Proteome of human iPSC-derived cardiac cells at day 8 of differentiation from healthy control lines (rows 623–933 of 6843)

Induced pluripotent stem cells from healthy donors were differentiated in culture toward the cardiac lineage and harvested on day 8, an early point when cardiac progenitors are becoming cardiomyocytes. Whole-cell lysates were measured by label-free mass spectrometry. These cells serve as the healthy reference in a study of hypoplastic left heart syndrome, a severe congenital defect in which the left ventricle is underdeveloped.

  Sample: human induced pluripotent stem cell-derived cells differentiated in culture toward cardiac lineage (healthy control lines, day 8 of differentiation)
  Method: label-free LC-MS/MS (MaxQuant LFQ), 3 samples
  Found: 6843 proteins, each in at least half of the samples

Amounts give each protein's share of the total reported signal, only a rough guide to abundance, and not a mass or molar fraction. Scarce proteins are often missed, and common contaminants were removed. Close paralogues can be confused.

  Importin-7 (IPO7) — 260 ppm
  Cystathionine beta-synthase (CBS) — 260 ppm
  TAR DNA-binding protein 43 (TARDBP) — 260 ppm
  S-adenosylmethionine synthase isoform type-2 (MAT2A) — 260 ppm
  F-actin-capping protein subunit alpha-1 (CAPZA1) — 260 ppm
  Lactadherin (MFGE8) — 260 ppm
  F-actin-capping protein subunit alpha-2 (CAPZA2) — 260 ppm
  Alpha-aminoadipic semialdehyde synthase, mitochondrial (AASS) — 260 ppm
  Importin-4 (IPO4) — 260 ppm
  Moesin (MSN) — 260 ppm
  ADP/ATP translocase 2 (SLC25A5) — 260 ppm
  Histone deacetylase complex subunit SAP18 (SAP18) — 260 ppm
  Proteasome subunit alpha type-6 (PSMA6) — 260 ppm
  Tropomyosin 2 (TPM2) — 260 ppm
  Ubiquitin-conjugating enzyme E2 N (UBE2N/UBE2NL) — 260 ppm
  Heterogeneous nuclear ribonucleoprotein U-like protein 1 (HNRNPUL1) — 250 ppm
  ATP-dependent 6-phosphofructokinase, liver type (PFKL) — 250 ppm
  ATP synthase F(0) complex subunit C2, mitochondrial (ATP5MC2/ATP5MC1/ATP5MC3) — 250 ppm
  Proteasome subunit alpha type-5 (PSMA5) — 250 ppm
  Serine/arginine-rich splicing factor 9 (SRSF9) — 250 ppm
  Serrate RNA effector molecule homolog (SRRT) — 250 ppm
  Microtubule-associated protein RP/EB family member 1 (MAPRE1) — 250 ppm
  C-terminal-binding protein 2 (CTBP2) — 250 ppm
  Laminin subunit alpha-1 (LAMA1) — 250 ppm
  Thioredoxin (TXN) — 250 ppm
  Adipocyte plasma membrane-associated protein (APMAP) — 250 ppm
  Cleavage and polyadenylation specificity factor subunit 6 (CPSF6) — 250 ppm
  Eukaryotic translation initiation factor 3 subunit I (EIF3I) — 250 ppm
  Large ribosomal subunit protein eL30 (RPL30) — 250 ppm
  Quinone oxidoreductase (CRYZ) — 250 ppm
  Myosin light chain 3 (MYL3) — 250 ppm
  Apoptotic chromatin condensation inducer 1 (ACIN1) — 250 ppm
  SWI/SNF-related matrix-associated actin-dependent regulator of chromatin subfamily A member 4 (SMARCA4) — 250 ppm
  Eukaryotic peptide chain release factor GTP-binding subunit ERF3A (GSPT1) — 250 ppm
  Eukaryotic translation initiation factor 3 subunit E (EIF3E) — 250 ppm
  Mitochondrial inner membrane m-AAA protease component AFG3L2 (AFG3L2) — 240 ppm
  Gelsolin (GSN) — 240 ppm
  Pyrroline-5-carboxylate reductase 1, mitochondrial (PYCR1) — 240 ppm
  Cell division cycle and apoptosis regulator protein 1 (CCAR1) — 240 ppm
  14-3-3 protein sigma (SFN) — 240 ppm
  Pre-mRNA-processing factor 6 (PRPF6) — 240 ppm
  Eukaryotic translation initiation factor 2 subunit 3 (EIF2S3/EIF2S3B) — 240 ppm
  Nidogen-2 (NID2) — 240 ppm
  Laminin subunit beta-1 (LAMB1) — 240 ppm
  Band 4.1-like protein 3 (EPB41L3) — 240 ppm
  Cingulin-like protein 1 (CGNL1) — 240 ppm
  Dolichyl-diphosphooligosaccharide--protein glycosyltransferase subunit STT3A (STT3A) — 240 ppm
  Ubiquitin carboxyl-terminal hydrolase 7 (USP7) — 240 ppm
  Apoptosis inhibitor 5 (API5) — 240 ppm
  Ras-related protein Rab-6A (RAB6A) — 240 ppm
  Succinate--CoA ligase [ADP/GDP-forming] subunit alpha, mitochondrial (SUCLG1) — 240 ppm
  Serine protease HTRA1 (HTRA1) — 240 ppm
  Ras GTPase-activating protein-binding protein 1 (G3BP1) — 240 ppm
  Aldehyde dehydrogenase X, mitochondrial (ALDH1B1) — 240 ppm
  Sorting and assembly machinery component 50 homolog (SAMM50) — 240 ppm
  Synaptic vesicle membrane protein VAT-1 homolog (VAT1) — 240 ppm
  Guanine nucleotide-binding protein G(s) subunit alpha isoforms short (GNAS) — 230 ppm
  Sister chromatid cohesion protein PDS5 homolog B (PDS5B) — 230 ppm
  Regulator of MON1-CCZ1 complex (RMC1) — 230 ppm
  Cytosol aminopeptidase (LAP3) — 230 ppm
  High mobility group protein B2 (HMGB2) — 230 ppm
  Nascent polypeptide-associated complex subunit alpha, muscle-specific form (NACA) — 230 ppm
  Parkinson disease protein 7 (PARK7) — 230 ppm
  RNA cytidine acetyltransferase (NAT10) — 230 ppm
  5'-3' exonuclease PLD3 (PLD3) — 230 ppm
  Isoleucine--tRNA ligase, mitochondrial (IARS2) — 230 ppm
  Actin-related protein 3 (ACTR3) — 230 ppm
  Dynamin-2 (DNM2) — 230 ppm
  Septin-11 (SEPTIN11) — 230 ppm
  Flotillin-2 (FLOT2) — 230 ppm
  GTP-binding protein 4 (GTPBP4) — 230 ppm
  Ubiquitin-like FUBI-ribosomal protein eS30 fusion protein (FAU) — 230 ppm
  Palladin (PALLD) — 230 ppm
  Methylmalonate-semialdehyde/malonate-semialdehyde dehydrogenase [acylating], mitochondrial (ALDH6A1) — 230 ppm
  Phosphatidylinositol-3-phosphatase SAC1 (SACM1L) — 230 ppm
  Lysosome-associated membrane glycoprotein 1 (LAMP1) — 230 ppm
  Platelet-activating factor acetylhydrolase IB subunit alpha1 (PAFAH1B3) — 230 ppm
  Regulator of nonsense transcripts 1 (UPF1) — 230 ppm
  Malectin (MLEC) — 230 ppm
  Dolichyl-diphosphooligosaccharide--protein glycosyltransferase subunit STT3B (STT3B) — 230 ppm
  Proliferating cell nuclear antigen (PCNA) — 230 ppm
  Myosin light chain 6B (MYL6B) — 230 ppm
  26S proteasome non-ATPase regulatory subunit 12 (PSMD12) — 230 ppm
  Tricarboxylate transport protein, mitochondrial (SLC25A1) — 230 ppm
  Fermitin family homolog 2 (FERMT2) — 220 ppm
  Protein S100-A11 (S100A11) — 220 ppm
  SUMO-conjugating enzyme UBC9 (UBE2I) — 220 ppm
  Inositol-3-phosphate synthase 1 (ISYNA1) — 220 ppm
  Desmin (DES) — 220 ppm
  Glutamine amidotransferase class 1 domain containing 3 (GATD3) — 220 ppm
  ATP synthase F(1) complex subunit delta, mitochondrial (ATP5F1D) — 220 ppm
  Ribosome biogenesis protein BRX1 homolog (BRIX1) — 220 ppm
  TATA-binding protein-associated factor 2N (TAF15) — 220 ppm
  Small COPII coat GTPase SAR1A (SAR1A) — 220 ppm
  Nuclear pore membrane glycoprotein 210 (NUP210) — 220 ppm
  Small ribosomal subunit protein uS19 (RPS15) — 220 ppm
  Guanine nucleotide-binding protein-like 3 (GNL3) — 220 ppm
  Cation-independent mannose-6-phosphate receptor (IGF2R) — 220 ppm
  B-cell receptor-associated protein 31 (BCAP31) — 220 ppm
  Hexokinase-2 (HK2) — 220 ppm
  U1 small nuclear ribonucleoprotein 70 kDa (SNRNP70) — 220 ppm
  Phosphoribosylformylglycinamidine synthase (PFAS) — 220 ppm
  Large ribosomal subunit protein eL29 (RPL29) — 220 ppm
  Pre-mRNA-processing factor 40 homolog A (PRPF40A) — 220 ppm
  Mitochondrial proton/calcium exchanger protein (LETM1) — 220 ppm
  Probable ATP-dependent RNA helicase DDX6 (DDX6) — 220 ppm
  MICOS complex subunit MIC19 (CHCHD3) — 220 ppm
  Serine--tRNA ligase, cytoplasmic (SARS1) — 220 ppm
  Annexin A3 (ANXA3) — 210 ppm
  Plastin-3 (PLS3) — 210 ppm
  Inorganic pyrophosphatase (PPA1) — 210 ppm
  ATP synthase F(0) complex subunit g, mitochondrial (ATP5MG) — 210 ppm
  Eukaryotic translation initiation factor 5B (EIF5B) — 210 ppm
  Transmembrane emp24 domain-containing protein 2 (TMED2) — 210 ppm
  Cyclin-dependent kinase 1 (CDK1) — 210 ppm
  Prothymosin alpha (PTMA) — 210 ppm
  Treacle protein (TCOF1) — 210 ppm
  Coatomer subunit gamma-1 (COPG1) — 210 ppm
  Endoplasmic reticulum resident protein 44 (ERP44) — 210 ppm
  Splicing factor U2AF 35 kDa subunit (U2AF1) — 210 ppm
  Brain acid soluble protein 1 (BASP1) — 210 ppm
  Protein mago nashi homolog 2 (MAGOHB/MAGOH) — 210 ppm
  Mannosyl-oligosaccharide glucosidase (MOGS) — 210 ppm
  Heterogeneous nuclear ribonucleoprotein H2 (HNRNPH2) — 210 ppm
  Vacuolar protein sorting-associated protein 35 (VPS35) — 210 ppm
  Ras-related protein Rab-2A (RAB2A) — 210 ppm
  Nexilin (NEXN) — 210 ppm
  Nuclear pore complex protein Nup98-Nup96 (NUP98) — 210 ppm
  CTP synthase 1 (CTPS1) — 210 ppm
  NADH dehydrogenase [ubiquinone] iron-sulfur protein 3, mitochondrial (NDUFS3) — 210 ppm
  CUGBP Elav-like family member 1 (CELF1) — 210 ppm
  Aldo-keto reductase family 1 member B1 (AKR1B1) — 210 ppm
  SRA stem-loop-interacting RNA-binding protein, mitochondrial (SLIRP) — 210 ppm
  Ornithine aminotransferase, mitochondrial (OAT) — 210 ppm
  SUMO-activating enzyme subunit 1 (SAE1) — 210 ppm
  Cold shock domain-containing protein E1 (CSDE1) — 210 ppm
  Ubiquitin carboxyl-terminal hydrolase 14 (USP14) — 210 ppm
  eIF5-mimic protein 1 (BZW2) — 210 ppm
  Proteasome subunit alpha type-7 (PSMA7) — 210 ppm
  Serine/arginine repetitive matrix protein 1 (SRRM1) — 210 ppm
  DNA repair protein RAD50 (RAD50) — 210 ppm
  Isocitrate dehydrogenase [NAD] subunit alpha, mitochondrial (IDH3A) — 210 ppm
  Vesicle-fusing ATPase (NSF) — 200 ppm
  Small nuclear ribonucleoprotein Sm D1 (SNRPD1) — 200 ppm
  Golgi apparatus protein 1 (GLG1) — 200 ppm
  Calcyclin-binding protein (CACYBP) — 200 ppm
  Cleavage and polyadenylation specificity factor subunit 5 (NUDT21) — 200 ppm
  Asparagine--tRNA ligase, cytoplasmic (NARS1) — 200 ppm
  Cytoskeleton-associated protein 5 (CKAP5) — 200 ppm
  SUMO-activating enzyme subunit 2 (UBA2) — 200 ppm
  LIM and SH3 domain protein 1 (LASP1) — 200 ppm
  Dynamin-1-like protein (DNM1L) — 200 ppm
  Raftlin (RFTN1) — 200 ppm
  Phenylalanine--tRNA ligase beta subunit (FARSB) — 200 ppm
  Acidic leucine-rich nuclear phosphoprotein 32 family member E (ANP32E) — 200 ppm
  Adenylyl cyclase-associated protein 2 (CAP2) — 200 ppm
  DnaJ homolog subfamily A member 2 (DNAJA2) — 200 ppm
  Glycerol-3-phosphate dehydrogenase, mitochondrial (GPD2) — 200 ppm
  26S proteasome non-ATPase regulatory subunit 8 (PSMD8) — 200 ppm
  Vesicle-associated membrane protein-associated protein B/C (VAPB) — 200 ppm
  Cytochrome c oxidase subunit 5B, mitochondrial (COX5B) — 200 ppm
  Mitochondrial-processing peptidase subunit alpha (PMPCA) — 200 ppm
  Structural maintenance of chromosomes flexible hinge domain-containing protein 1 (SMCHD1) — 200 ppm
  Transaldolase (TALDO1) — 200 ppm
  Thioredoxin-related transmembrane protein 1 (TMX1) — 200 ppm
  RNA-binding protein 25 (RBM25) — 200 ppm
  Ubiquitin thioesterase OTUB1 (OTUB1) — 200 ppm
  ADP/ATP translocase 1 (SLC25A4) — 200 ppm
  TP53-binding protein 1 (TP53BP1) — 200 ppm
  Mitochondrial import inner membrane translocase subunit TIM44 (TIMM44) — 200 ppm
  Flotillin-1 (FLOT1) — 190 ppm
  Unconventional myosin-Ic (MYO1C) — 190 ppm
  Calponin-1 (CNN1) — 190 ppm
  AP-2 complex subunit alpha-1 (AP2A1) — 190 ppm
  DnaJ homolog subfamily A member 1 (DNAJA1) — 190 ppm
  Glucose-6-phosphate 1-dehydrogenase (G6PD) — 190 ppm
  Transferrin receptor protein 1 (TFRC) — 190 ppm
  Acetyl-CoA acetyltransferase, cytosolic (ACAT2) — 190 ppm
  Transforming protein RhoA (RHOA) — 190 ppm
  ATP-binding cassette sub-family E member 1 (ABCE1) — 190 ppm
  Nucleobindin-1 (NUCB1) — 190 ppm
  Tyrosine-protein kinase BAZ1B (BAZ1B) — 190 ppm
  Podocalyxin (PODXL) — 190 ppm
  Very-long-chain (3R)-3-hydroxyacyl-CoA dehydratase 3 (HACD3) — 190 ppm
  Nuclear pore complex protein Nup133 (NUP133) — 190 ppm
  Eukaryotic translation initiation factor 2 subunit 2 (EIF2S2) — 190 ppm
  Very-long-chain enoyl-CoA reductase (TECR) — 190 ppm
  Activated RNA polymerase II transcriptional coactivator p15 (SUB1) — 190 ppm
  Mitochondrial dicarboxylate carrier (B4DLN1) — 190 ppm
  2,4-dienoyl-CoA reductase [(3E)-enoyl-CoA-producing], mitochondrial (DECR1) — 190 ppm
  Programmed cell death 6-interacting protein (PDCD6IP) — 190 ppm
  Chromobox protein homolog 3 (CBX3) — 190 ppm
  Calcium/calmodulin-dependent protein kinase type II subunit delta (CAMK2D) — 190 ppm
  Transcription elongation regulator 1 (TCERG1) — 190 ppm
  Scaffold attachment factor B1 (SAFB) — 190 ppm
  Proteasome subunit alpha type-3 (PSMA3) — 190 ppm
  Serine/arginine-rich splicing factor 10 (SRSF10) — 190 ppm
  GTP:AMP phosphotransferase AK3, mitochondrial (AK3) — 190 ppm
  Ran GTPase-activating protein 1 (RANGAP1) — 180 ppm
  Ras-related protein Rab-14 (RAB14) — 180 ppm
  Eukaryotic translation initiation factor 2 subunit 1 (EIF2S1) — 180 ppm
  Very-long-chain 3-oxoacyl-CoA reductase (HSD17B12) — 180 ppm
  Exosome RNA helicase MTR4 (MTREX) — 180 ppm
  Serpin B9 (SERPINB9) — 180 ppm
  RRP12-like protein (RRP12) — 180 ppm
  Cell surface glycoprotein MUC18 (MCAM) — 180 ppm
  Versican core protein (VCAN) — 180 ppm
  Obg-like ATPase 1 (OLA1) — 180 ppm
  Superoxide dismutase [Cu-Zn] (SOD1) — 180 ppm
  KH domain-containing RNA-binding protein QKI (QKI) — 180 ppm
  DNA (cytosine-5)-methyltransferase 3B (DNMT3B) — 180 ppm
  S-formylglutathione hydrolase (ESD) — 180 ppm
  Carbonyl reductase [NADPH] 1 (CBR1) — 180 ppm
  Tryptophan--tRNA ligase, cytoplasmic (WARS1) — 180 ppm
  Aspartyl/asparaginyl beta-hydroxylase (ASPH) — 180 ppm
  Testis-expressed protein 10 (TEX10) — 180 ppm
  PALM2-AKAP2 fusion protein (PALM2AKAP2) — 180 ppm
  Delta(14)-sterol reductase LBR (LBR) — 180 ppm
  Ras-related protein Rap-1b (RAP1B/RAP1BL) — 180 ppm
  Sodium/potassium-transporting ATPase subunit beta-3 (ATP1B3) — 180 ppm
  Delta(24)-sterol reductase (DHCR24) — 180 ppm
  Prolow-density lipoprotein receptor-related protein 1 (LRP1) — 180 ppm
  26S proteasome non-ATPase regulatory subunit 14 (PSMD14) — 180 ppm
  eIF5-mimic protein 2 (BZW1) — 180 ppm
  Protein SON (SON) — 180 ppm
  Nuclear pore complex protein Nup107 (NUP107) — 180 ppm
  Cytoplasmic dynein 1 light intermediate chain 1 (DYNC1LI1) — 180 ppm
  Exportin-5 (XPO5) — 180 ppm
  Eukaryotic translation initiation factor 3 subunit M (EIF3M) — 180 ppm
  Phosphoenolpyruvate carboxykinase [GTP], mitochondrial (PCK2) — 180 ppm
  LIM domain and actin-binding protein 1 (LIMA1) — 180 ppm
  Nuclear migration protein nudC (NUDC) — 180 ppm
  N-alpha-acetyltransferase 15, NatA auxiliary subunit (NAA15) — 180 ppm
  Actin-related protein 2/3 complex subunit 1A (ARPC1A) — 180 ppm
  RNA-binding protein MEX3D (MEX3D) — 180 ppm
  DNA ligase 3 (LIG3) — 180 ppm
  Destrin (DSTN) — 180 ppm
  Actin-related protein 2/3 complex subunit 4 (ARPC4) — 170 ppm
  Signal peptidase complex subunit 2 (SPCS2) — 170 ppm
  Actin-related protein 2/3 complex subunit 2 (ARPC2) — 170 ppm
  Actin-related protein 2 (ACTR2) — 170 ppm
  Splicing factor 3A subunit 3 (SF3A3) — 170 ppm
  Peptidyl-prolyl cis-trans isomerase FKBP3 (FKBP3) — 170 ppm
  Large ribosomal subunit protein eL38 (RPL38) — 170 ppm
  Transmembrane emp24 domain-containing protein 9 (TMED9) — 170 ppm
  Poly(U)-binding-splicing factor PUF60 (PUF60) — 170 ppm
  Ras-related protein Rab-10 (RAB10) — 170 ppm
  Structural maintenance of chromosomes protein 4 (SMC4) — 170 ppm
  Nuclear cap-binding protein subunit 1 (NCBP1) — 170 ppm
  Cell division cycle 5-like protein (CDC5L) — 170 ppm
  U2 small nuclear ribonucleoprotein A' (SNRPA1) — 170 ppm
  Coronin-1C (CORO1C) — 170 ppm
  Transmembrane protein 43 (TMEM43) — 170 ppm
  Latent-transforming growth factor beta-binding protein 1 (LTBP1) — 170 ppm
  Large ribosomal subunit protein uL29 (RPL35) — 170 ppm
  Myosin-14 (MYH14) — 170 ppm
  Inactive tyrosine-protein kinase 7 (PTK7) — 170 ppm
  Glutathione S-transferase omega-1 (GSTO1) — 170 ppm
  Mitochondrial 2-oxoglutarate/malate carrier protein (SLC25A11) — 170 ppm
  Leucine-rich repeat-containing protein 47 (LRRC47) — 170 ppm
  Cytochrome c oxidase subunit NDUFA4 (NDUFA4) — 170 ppm
  Acetyl-CoA carboxylase 1 (ACACA) — 170 ppm
  Nucleolar complex protein 2 homolog (NOC2L) — 170 ppm
  DNA-directed RNA polymerase II subunit RPB2 (POLR2B) — 170 ppm
  Proline-, glutamic acid- and leucine-rich protein 1 (PELP1) — 170 ppm
  Lysine-specific histone demethylase 1A (KDM1A) — 170 ppm
  tRNA methyltransferase 10 homolog C (TRMT10C) — 170 ppm
  Proteasome adapter and scaffold protein ECM29 (ECPAS) — 170 ppm
  Protein transport protein Sec31A (SEC31A) — 170 ppm
  Probable ATP-dependent RNA helicase DDX23 (DDX23) — 170 ppm
  Mitochondrial-processing peptidase subunit beta (PMPCB) — 170 ppm
  Laminin subunit alpha-5 (LAMA5) — 170 ppm
  ATP-binding cassette sub-family F member 1 (ABCF1) — 170 ppm
  14-3-3 protein eta (YWHAH) — 170 ppm
  Ubiquitin carboxyl-terminal hydrolase 9X (USP9X) — 170 ppm
  Acetyl-CoA acetyltransferase, mitochondrial (ACAT1) — 170 ppm
  Far upstream element-binding protein 3 (FUBP3) — 170 ppm
  Melanoma-associated antigen D2 (MAGED2) — 170 ppm
  Histone H2AX (H2AX) — 170 ppm
  Glutaredoxin-3 (GLRX3) — 160 ppm
  Heterogeneous nuclear ribonucleoprotein L-like (HNRNPLL) — 160 ppm
  Dynactin subunit 1 (DCTN1) — 160 ppm
  Casein kinase II subunit beta (CSNK2B) — 160 ppm
  Neural cell adhesion molecule 1 (NCAM1) — 160 ppm
  Cytochrome c1, heme protein, mitochondrial (CYC1) — 160 ppm
  ERO1-like protein alpha (ERO1A) — 160 ppm
  Ras GTPase-activating protein-binding protein 2 (G3BP2) — 160 ppm
  Proteasome subunit alpha type-4 (PSMA4) — 160 ppm
  Mitotic checkpoint protein BUB3 (BUB3) — 160 ppm
  Tubulin-folding cofactor B (TBCB) — 160 ppm
  Protein transport protein Sec61 subunit alpha isoform 1 (SEC61A1) — 160 ppm
  Aldehyde dehydrogenase family 3 member A2 (ALDH3A2) — 160 ppm
  Large ribosomal subunit protein eL36 (RPL36) — 160 ppm
  Importin subunit alpha-3 (KPNA4) — 160 ppm
  Sterol-4-alpha-carboxylate 3-dehydrogenase, decarboxylating (NSDHL) — 160 ppm
  Ataxin-10 (ATXN10) — 160 ppm
  High mobility group protein B3 (HMGB3) — 160 ppm
  Nuclear pore complex protein Nup160 (NUP160) — 160 ppm
  Large ribosomal subunit protein eL43 (RPL37A) — 160 ppm
  Paraspeckle component 1 (PSPC1) — 160 ppm
  Mitochondrial import receptor subunit TOM40 homolog (TOMM40) — 160 ppm
  Histone H1.4 (H1-4) — 160 ppm
  Mitochondrial import receptor subunit TOM70 (TOMM70) — 160 ppm
  Fatty acid-binding protein 5 (FABP5) — 160 ppm
  RNA-binding protein FUS (FUS) — 160 ppm
  RNA-binding protein 12 (RBM12) — 160 ppm
  ATPase inhibitor, mitochondrial (ATP5IF1) — 160 ppm
  Ribonucleoside-diphosphate reductase large subunit (RRM1) — 160 ppm
  LIM domain-binding protein 3 (LDB3) — 160 ppm
  Signal recognition particle subunit SRP68 (SRP68) — 160 ppm
  Serine/threonine-protein phosphatase 2A catalytic subunit alpha isoform (PPP2CA) — 160 ppm